Title: unc-1 (Protein unc-1), Caenorhabditis elegans

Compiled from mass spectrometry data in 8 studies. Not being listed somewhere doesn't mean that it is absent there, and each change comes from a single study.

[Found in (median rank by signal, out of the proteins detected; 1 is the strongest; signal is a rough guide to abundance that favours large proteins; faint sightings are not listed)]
  L4 larva	no. 2200 of 6000 (1 study)
  young adult	no. 2300 of 5400 (1 study)
  whole body	no. 2300 of 5000 (2 studies, 1600 to 2900)
  whole organism	no. 2500 of 5300 (1 study)
  whole animal	no. 3100 of 5500 (2 studies, 3000 to 3200)

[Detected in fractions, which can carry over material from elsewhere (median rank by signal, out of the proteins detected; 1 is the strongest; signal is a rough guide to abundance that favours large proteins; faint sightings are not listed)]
  L4 larva, mitochondria	no. 1700 of 5900 (1 study)

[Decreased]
  whole daf-2(e1370) mutant Caenorhabditis elegans larvae; L3 larvae (exiting dauer) vs dauer larvae: quantified only in dauer (n=3)
  insoluble fraction of lysate from non-synchronized hsp-17 deletion Caenorhabditis elegans heated at 37 °C; added Sip1 vs no added chaperone: 2.9× (n=4)
  whole adult C. elegans worms; day 5 vs day 1 of adulthood, wild type: 2.3× (n=4)